mrps28 – Mitochondrial ribosomal protein S28 in Danio rerio

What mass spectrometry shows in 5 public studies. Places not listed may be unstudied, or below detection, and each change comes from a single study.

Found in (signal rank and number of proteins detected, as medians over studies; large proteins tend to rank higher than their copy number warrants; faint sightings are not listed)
- ventricle  rank 2300 of 5000 (1 study)
- liver  rank 2500 of 5200 (1 study)
- atrium  rank 2800 of 5300 (1 study)
- embryo  rank 3500 of 7700 (1 study)
- larval trunk  rank 3600 of 5700 (1 study)
- PAC2 cells  rank 4200 of 6400 (1 study)